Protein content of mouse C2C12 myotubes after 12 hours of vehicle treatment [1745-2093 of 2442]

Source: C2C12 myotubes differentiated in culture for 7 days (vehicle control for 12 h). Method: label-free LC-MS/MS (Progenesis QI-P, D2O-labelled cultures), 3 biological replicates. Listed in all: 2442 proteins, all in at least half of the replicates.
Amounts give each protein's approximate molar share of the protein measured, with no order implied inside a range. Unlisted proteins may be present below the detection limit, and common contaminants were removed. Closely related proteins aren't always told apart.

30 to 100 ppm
- Abl interactor 1 (Abi1)
- Lysophosphatidic acid phosphatase type 6 (Acp6)
- Actin-like protein 6A (Actl6a)
- All-trans-retinol dehydrogenase [NAD(+)] ADH7 (Adh7)
- Mineralization regulator ANKH (Ankh)
- Argininosuccinate synthase (Ass1)
- Outer mitochondrial transmembrane helix translocase (Atad1)
- Endoplasmic reticulum transmembrane helix translocase (Atp13a1)
- BRISC and BRCA1-A complex member 2 (Babam2)
- BAG family molecular chaperone regulator 5 (Bag5)
- Branched-chain-amino-acid aminotransferase, mitochondrial (Bcat2)
- Dual E2 ubiquitin-conjugating enzyme/E3 ubiquitin-protein ligase BIRC6 (Birc6)
- Basic leucine zipper and W2 domain-containing protein 2 (Bzw2)
- Complement C3 (C3)
- Calcium-binding protein 39 (Cab39)
- Voltage-dependent L-type calcium channel subunit beta-1 (Cacnb1/Cacnb2/Cacnb4)
- Carbonyl reductase [NADPH] 2 (Cbr2)
- Chromobox protein homolog 5 (Cbx5)
- Hsp90 co-chaperone Cdc37 (Cdc37)
- Cyclin-dependent kinase 5 (Cdk5)
- Ceramide transfer protein (Cert1)
- MICOS complex subunit Mic25 (Chchd6)
- Acetylcholine receptor subunit beta (Chrnb1)
- CLIP-associating protein 1 (Clasp1/Clasp2)
- Serine/threonine-protein phosphatase CPPED1 (Cpped1)
- Carnitine O-acetyltransferase (Crat)
- Casein kinase II subunit alpha (Csnk2a1)
- Cullin-5 (Cul5)
- Dehydrogenase/reductase SDR family member 4 (Dhrs4)
- ATP-dependent RNA helicase DHX29 (Dhx29/Dhx57)
- ATP-dependent RNA helicase A (Dhx9)
- DnaJ homolog subfamily C member 10 (Dnajc10)
- DnaJ homolog subfamily C member 11 (Dnajc11)
- Dynamin-1 (Dnm1)
- Dedicator of cytokinesis protein 7 (Dock7)
- Dynein light chain 2, cytoplasmic (Dynll2)
- Dynein light chain Tctex-type 1 (Dynlt1)
- Dysferlin (Dysf)
- Translation initiation factor eIF2B subunit epsilon (Eif2b5)
- ELKS/Rab6-interacting/CAST family member 1 (Erc1/Erc2)
- Protein FAM177A1 (Fam177a1)
- Protein FAM98B (Fam98b)
- Fibulin-1 (Fbln1)
- RNA-binding protein FXR2 (Fxr2)
- Tyrosine-protein kinase Fyn (Fyn/Hck/Lyn/…)
- Glutamine amidotransferase-like class 1 domain-containing protein 1 (Gatd1)
- Golgi to ER traffic protein 4 homolog (Get4)
- ADP-ribosylation factor-binding protein GGA1 (Gga1)
- Glutathione peroxidase 1 (Gpx1)
- Glycogen synthase kinase-3 beta (Gsk3b)
- Maleylacetoacetate isomerase (Gstz1)
- Very-long-chain (3R)-3-hydroxyacyl-CoA dehydratase 3 (Hacd3)
- Hepatoma-derived growth factor-related protein 2 (Hdgfl2)
- Heme-binding protein 1 (Hebp1)
- Probable E3 ubiquitin-protein ligase HERC4 (Herc4)
- 3-hydroxyisobutyryl-CoA hydrolase, mitochondrial (Hibch)
- Protein Hook homolog 3 (Hook3)
- Heparan sulfate 2-O-sulfotransferase 1 (Hs2st1)
- 3-keto-steroid reductase/17-beta-hydroxysteroid dehydrogenase 7 (Hsd17b7)
- Heat shock 70 kDa protein 13 (Hspa13)
- Immunoglobulin-binding protein 1 (Igbp1)
- Inositol-3-phosphate synthase 1 (Isyna1)
- Junctophilin-1 (Jph1)
- Kinesin-like protein KIF2A (Kif2a)
- Kinesin light chain 4 (Klc4)
- Lysocardiolipin acyltransferase 1 (Lclat1)
- LEM domain-containing protein 2 (Lemd2)
- Lysosomal cobalamin transport escort protein LMBD1 (Lmbrd1)
- Leucine-rich repeat-containing protein 47 (Lrrc47)
- Microtubule-associated protein 1A (Map1a)
- Enoyl-[acyl-carrier-protein] reductase, mitochondrial (Mecr)
- Transport and Golgi organization protein 1 homolog (Mia3)
- C-type mannose receptor 2 (Mrc2)
- Large ribosomal subunit protein uL2m (Mrpl2)
- Large ribosomal subunit protein mL38 (Mrpl38)
- Small ribosomal subunit protein mS27 (Mrps27)
- Metaxin-1 (Mtx1)
- Matrix remodeling-associated protein 8 (Mxra8)
- Unconventional myosin-Ie (Myo1e)
- N-alpha-acetyltransferase 25, NatB auxiliary subunit (Naa25)
- N-alpha-acetyltransferase 35, NatC auxiliary subunit (Naa35)
- N-alpha-acetyltransferase 50 (Naa50)
- Alpha-N-acetylgalactosaminidase (Naga)
- SH2/SH3 adapter protein Nck1 (Nck1/Nck2)
- NADH dehydrogenase [ubiquinone] 1 alpha subcomplex subunit 12 (Ndufa12)
- NADH dehydrogenase [ubiquinone] 1 beta subcomplex subunit 1 (Ndufb1)
- Nebulin-related-anchoring protein (Nrap)
- 5'-nucleotidase domain-containing protein 3 (Nt5dc3)
- NudC domain-containing protein 3 (Nudcd3)
- FMR1-interacting protein NUFIP2 (Nufip2)
- Nuclear pore glycoprotein p62 (Nup62)
- Nuclear pore complex protein Nup93 (Nup93)
- Oxysterol-binding protein 1 (Osbp/Osbp2)
- Oxysterol-binding protein-related protein 9 (Osbpl9)
- Ubiquitin thioesterase otulin (Otulin)
- Phosducin-like protein 3 (Pdcl3)
- Platelet-derived growth factor receptor beta (Pdgfrb)
- Pyruvate dehydrogenase phosphatase regulatory subunit, mitochondrial (Pdpr)
- Phosphoribosylformylglycinamidine synthase (Pfas)
- GDP-fucose protein O-fucosyltransferase 2 (Pofut2)
- Polymerase delta-interacting protein 2 (Poldip2)
- Protein PRRC2C (Prrc2c)
- Proline-serine-threonine phosphatase-interacting protein 2 (Pstpip2)
- Prostaglandin E synthase 2 (Ptges2)
- Focal adhesion kinase 1 (Ptk2)
- Ras-related protein Rab-3A (Rab3a)
- RAF proto-oncogene serine/threonine-protein kinase (Raf1/Braf)
- Ras-related protein Rap-2c (Rap2c)
- Small ribosomal subunit protein eS27-like (Rps27l)
- Scaffold attachment factor B1 (Safb/Safb2)
- Spliceosome associated factor 3, U4/U6 recycling protein (Sart3)
- Sec1 family domain-containing protein 1 (Scfd1)
- Translocation protein SEC63 homolog (Sec63)
- Splicing factor 3B subunit 1 (Sf3b1)
- SH3 domain-binding glutamic acid-rich protein (Sh3bgr)
- Smoothelin (Smtn)
- U5 small nuclear ribonucleoprotein 200 kDa helicase (Snrnp200)
- Beta-1-syntrophin (Sntb1)
- Vinexin (Sorbs3)
- VPS10 domain-containing receptor SorCS2 (Sorcs2)
- Sequestosome-1 (Sqstm1)
- Serine/arginine-rich splicing factor 10 (Srsf10)
- Stromal interaction molecule 1 (Stim1)
- Serine/threonine-protein kinase 24 (Stk24)
- Syntaxin-8 (Stx8)
- Synaptojanin-2-binding protein (Synj2bp)
- Tubulin-specific chaperone E (Tbce)
- Transducin beta-like protein 2 (Tbl2)
- Transcription elongation regulator 1 (Tcerg1)
- Transmembrane emp24 domain-containing protein 4 (Tmed4)
- Transmembrane protein 9B (Tmem9b)
- Thioredoxin-related transmembrane protein 2 (Tmx2)
- Transportin-3 (Tnpo3)
- Ubiquitin-associated protein 2 (Ubap2)
- Ubiquitin-fold modifier-conjugating enzyme 1 (Ufc1)
- Uridine 5'-monophosphate synthase (Umps)
- Ubiquitin carboxyl-terminal hydrolase 4 (Usp4)
- Intermembrane lipid transfer protein VPS13C (Vps13c)
- Vacuolar protein sorting-associated protein 26B (Vps26b)
- Vacuolar protein sorting-associated protein 26C (Vps26c)
- Vacuolar protein sorting-associated protein 37C (Vps37c)
- von Willebrand factor A domain-containing protein 8 (Vwa8)
- WD repeat-containing protein 44 (Wdr44)

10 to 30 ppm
- Lysophosphatidylserine lipase ABHD12 (Abhd12)
- Apoptotic chromatin condensation inducer in the nucleus (Acin1)
- Lysosomal acid phosphatase (Acp2)
- Alpha-actinin-2 (Actn2)
- Afadin (Afdn)
- A-kinase anchor protein 13 (Akap13)
- RAC-beta serine/threonine-protein kinase (Akt2)
- Delta-1-pyrroline-5-carboxylate dehydrogenase, mitochondrial (Aldh4a1)
- Anoctamin-6 (Ano6)
- Apoptosis inhibitor 5 (Api5)
- ADP-ribosylation factor GTPase-activating protein 1 (Arfgap1)
- ADP-ribosylation factor GTPase-activating protein 2 (Arfgap2)
- Rho guanine nucleotide exchange factor 7 (Arhgef7/Arhgef6)
- Atlastin-3 (Atl3/Atl1)
- Bcl-2-like protein 1 (Bcl2l1)
- Biglycan (Bgn)
- BolA-like protein 1 (Bola1)
- 3'(2'),5'-bisphosphate nucleotidase 1 (Bpnt1)
- Caveolae-associated protein 3 (Cavin3)
- Coiled-coil domain-containing protein 22 (Ccdc22)
- Coiled-coil domain-containing protein 6 (Ccdc6)
- CCN family member 2 (Ccn2)
- Hematopoietic progenitor cell antigen CD34 (Cd34)
- Cadherin-15 (Cdh15)
- Cadherin-2 (Cdh2)
- Cyclin-dependent kinase 4 inhibitor C (Cdkn2c)
- Centrosomal protein of 170 kDa (Cep170)
- Cysteine and histidine-rich domain-containing protein 1 (Chordc1)
- ATP-dependent clpX-like chaperone, mitochondrial (Clpx)
- Clustered mitochondria protein homolog (Cluh)
- N-acylneuraminate cytidylyltransferase (Cmas)
- CCR4-NOT transcription complex subunit 1 (Cnot1)
- Coatomer subunit zeta-2 (Copz2)
- Ubiquinone biosynthesis monooxygenase COQ6, mitochondrial (Coq6)
- Coronin-6 (Coro6)
- Oxygen-dependent coproporphyrinogen-III oxidase, mitochondrial (Cpox)
- Cartilage-associated protein (Crtap)
- Ketimine reductase mu-crystallin (Crym)
- Cullin-2 (Cul2)
- Small ribosomal subunit protein mS29 (Dap3)
- DAZ-associated protein 1 (Dazap1)
- Deoxyguanosine kinase, mitochondrial (Dguok)
- Dihydrofolate reductase (Dhfr)
- Protein diaphanous homolog 1 (Diaph1)
- DIS3-like exonuclease 2 (Dis3l2)
- Disks large homolog 1 (Dlg1)
- DnaJ homolog subfamily A member 3, mitochondrial (Dnaja3)
- DnaJ homolog subfamily B member 1 (Dnajb1)
- Dipeptidyl peptidase 2 (Dpp7)
- Dynein light chain Tctex-type 3 (Dynlt3)
- Proteasome adapter and scaffold protein ECM29 (Ecpas)
- Elongation factor-like GTPase 1 (Efl1)
- EH domain-containing protein 3 (Ehd3)
- Translation initiation factor eIF2B subunit beta (Eif2b2)
- Eukaryotic translation initiation factor 3 subunit K (Eif3k)
- Eukaryotic translation initiation factor 4 gamma 3 (Eif4g3)
- Elongator complex protein 1 (Elp1)
- Band 4.1-like protein 3 (Epb41l3)
- Ephrin type-A receptor 2 (Epha2/Epha4/Epha6/…)
- Epsin-2 (Epn2)
- Epidermal growth factor receptor substrate 15 (Eps15)
- Protein FAM234A (Fam234a)
- Squalene synthase (Fdft1)
- NADPH:adrenodoxin oxidoreductase, mitochondrial (Fdxr)
- Alpha-ketoglutarate-dependent dioxygenase FTO (Fto)
- UDP-glucose 4-epimerase (Gale)
- N-acetylgalactosamine kinase (Galk2)
- Gigaxonin (Gan)
- Glutamine--fructose-6-phosphate aminotransferase [isomerizing] 1 (Gfpt1/Gfpt2)
- Mannose-1-phosphate guanylyltransferase catalytic subunit beta (Gmppb)
- Dihydroxyacetone phosphate acyltransferase (Gnpat)
- Golgin subfamily A member 2 (Golga2)
- H-2 class I histocompatibility antigen, D-D alpha chain (H2-D1/H2-K1/H2-Q7/…)
- E3 ubiquitin-protein ligase HECTD1 (Hectd1)
- Protein HGH1 homolog (Hgh1)
- Heterogeneous nuclear ribonucleoproteins C1/C2 (Hnrnpc)
- Hydroxysteroid dehydrogenase-like protein 2 (Hsdl2)
- Heat shock 70 kDa protein 14 (Hspa14)
- Cation-independent mannose-6-phosphate receptor (Igf2r)
- Interleukin enhancer-binding factor 3 (Ilf3/Strbp)
- Inverted formin-2 (Inf2)
- Integrin alpha-3 (Itga3)
- Glutathione S-transferase LANCL1 (Lancl1)
- La-related protein 4 (Larp4)
- Galectin-3-binding protein (Lgals3bp)
- VIP36-like protein (Lman2l)
- Leucine-rich repeat-containing protein 20 (Lrrc20)
- Lanosterol synthase (Lss)
- Mitogen-activated protein kinase 9 (Mapk9)
- Microtubule-associated protein tau (Mapt)
- Mitochondrial antiviral-signaling protein (Mavs)
- Malonyl-CoA-acyl carrier protein transacylase, mitochondrial (Mcat)
- Methylcrotonoyl-CoA carboxylase subunit alpha, mitochondrial (Mccc1)
- Mitochondrial fission factor (Mff)
- Calcium uptake protein 2, mitochondrial (Micu2)
- Large ribosomal subunit protein uL1m (Mrpl1)
- Large ribosomal subunit protein uL11m (Mrpl11)
- Large ribosomal subunit protein uL13m (Mrpl13)
- Large ribosomal subunit protein mL37 (Mrpl37)
- Large ribosomal subunit protein uL4m (Mrpl4)
- Large ribosomal subunit protein mL45 (Mrpl45)
- Large ribosomal subunit protein mL48 (Mrpl48)
- Small ribosomal subunit protein uS15m (Mrps15)
- Small ribosomal subunit protein uS7m (Mrps7)
- NADH-ubiquinone oxidoreductase chain 1 (Mtnd1)
- Serine/threonine-protein kinase mTOR (Mtor)
- Mevalonate kinase (Mvk)
- Myosin-10 (Myh10)
- Myosin light chain 3 (Myl3)
- Myosin regulatory light polypeptide 9 (Myl9)
- N-alpha-acetyltransferase 30 (Naa30)
- NAD kinase 2, mitochondrial (Nadk2)
- Nicotinamide phosphoribosyltransferase (Nampt)
- Gamma-soluble NSF attachment protein (Napg)
- Nidogen-2 (Nid2)
- NmrA-like family domain-containing protein 1 (Nmral1)
- NPC intracellular cholesterol transporter 1 (Npc1)
- NAD(P)H dehydrogenase [quinone] 1 (Nqo1)
- RNA cytosine C(5)-methyltransferase NSUN2 (Nsun2)
- NEDD8 ultimate buster 1 (Nub1)
- Cleavage and polyadenylation specificity factor subunit 5 (Nudt21)
- Nuclear pore complex protein Nup98-Nup96 (Nup98)
- Oxidation resistance protein 1 (Oxr1)
- MLV-related proviral Env polyprotein (P10404)
- Prolyl 3-hydroxylase 1 (P3h1)
- Pterin-4-alpha-carbinolamine dehydratase 2 (Pcbd2)
- Programmed cell death protein 10 (Pdcd10)
- Peflin (Pef1)
- Phosphoacetylglucosamine mutase (Pgm3)
- Phosphorylase b kinase regulatory subunit beta (Phkb)
- GPI-anchor transamidase component PIGS (Pigs)
- Phosphatidylinositol 5-phosphate 4-kinase type-2 beta (Pip4k2b)
- 1-phosphatidylinositol 4,5-bisphosphate phosphodiesterase delta-1 (Plcd1)
- Pleckstrin homology domain-containing family O member 2 (Plekho2)
- Procollagen-lysine,2-oxoglutarate 5-dioxygenase 1 (Plod1)
- Polyribonucleotide nucleotidyltransferase 1, mitochondrial (Pnpt1)
- Phosphopantothenate--cysteine ligase (Ppcs)
- Interferon-inducible double-stranded RNA-dependent protein kinase activator A (Prkra)
- Pre-mRNA-processing-splicing factor 8 (Prpf8)
- Ribose-phosphate pyrophosphokinase 1 (Prps1)
- Phosphoribosyl pyrophosphate synthase-associated protein 1 (Prpsap1)
- PC4 and SFRS1-interacting protein (Psip1)
- Proteasome assembly chaperone 4 (Psmg4)
- Paraspeckle component 1 (Pspc1)
- Tyrosine-protein phosphatase non-receptor type 12 (Ptpn12)
- Ras-related protein Rab-33B (Rab33b)
- Ras-related protein Rab-9A (Rab9a)
- Rab GTPase-binding effector protein 1 (Rabep1)
- Ran GTPase-activating protein 1 (Rangap1)
- RNA-binding protein 14 (Rbm14)
- RNA-binding protein 25 (Rbm25)
- Retinol dehydrogenase 11 (Rdh11)
- Retinol dehydrogenase 14 (Rdh14)
- N-acylglucosamine 2-epimerase (Renbp)
- Rho-related GTP-binding protein RhoB (Rhob)
- Mitochondrial Rho GTPase 1 (Rhot1)
- Mitochondrial Rho GTPase 2 (Rhot2)
- Chaperone Ric-8A (Ric8a/Ric8b)
- RNA-binding protein Ro60 (RO60)
- Ribulose-phosphate 3-epimerase (Rpe)
- Secernin-3 (Scrn3)
- Protein transport protein Sec23B (Sec23b)
- Protein transport protein Sec61 subunit alpha isoform 1 (Sec61a1)
- Selenide, water dikinase 1 (Sephs1)
- Splicing factor 3A subunit 3 (Sf3a3)
- Endophilin-B2 (Sh3glb2)
- SH3 and PX domain-containing protein 2B (Sh3pxd2b)
- NAD-dependent protein deacetylase sirtuin-2 (Sirt2)
- Solute carrier family 12 member 2 (Slc12a2)
- Solute carrier family 15 member 4 (Slc15a4)
- Mitochondrial dicarboxylate carrier (Slc25a10)
- Mitochondrial carnitine/acylcarnitine carrier protein (Slc25a20)
- Long-chain fatty acid transport protein 4 (Slc27a4)
- Sphingomyelin phosphodiesterase 2 (Smpd2)
- Histone-lysine N-methyltransferase Smyd1 (Smyd1)
- U2 small nuclear ribonucleoprotein A' (Snrpa1)
- U2 small nuclear ribonucleoprotein B'' (Snrpb2/Snrpa)
- Sorbitol dehydrogenase (Sord)
- C-Jun-amino-terminal kinase-interacting protein 4 (Spag9)
- Signal recognition particle receptor subunit alpha (Srpra)
- Syntaxin-binding protein 3 (Stxbp3)
- ATP-dependent RNA helicase SUPV3L1, mitochondrial (Supv3l1)
- E3 ubiquitin-protein ligase synoviolin (Syvn1)
- Tapasin (Tapbp)
- Transforming growth factor beta-1-induced transcript 1 protein (Tgfb1i1)
- Mitochondrial import inner membrane translocase subunit Tim10 B (Timm10b)
- Talin-2 (Tln2)
- Trimeric intracellular cation channel type A (Tmem38a)
- Tensin-2 (Tns2)
- DNA topoisomerase 1 (Top1)
- Two pore calcium channel protein 1 (Tpcn1)
- Nucleoprotein TPR (Tpr)
- Tetratricopeptide repeat protein 39B (Ttc39b)
- Tubulin beta-3 chain (Tubb3)
- SUMO-activating enzyme subunit 2 (Uba2)
- SUMO-conjugating enzyme UBC9 (Ube2i)
- Uridine-cytidine kinase 1 (Uck1/Uck2)
- Ufm1-specific protease 2 (Ufsp2)
- Ubiquitin carboxyl-terminal hydrolase 15 (Usp15)
- Intermembrane lipid transfer protein VPS13A (Vps13a)
- Vacuolar protein-sorting-associated protein 36 (Vps36)
- Vacuolar protein sorting-associated protein 45 (Vps45)
- WASH complex subunit 2 (Washc2)
- WASH complex subunit 3 (Washc3)
- WASH complex subunit 5 (Washc5)
- Zinc finger CCCH domain-containing protein 15 (Zc3h15)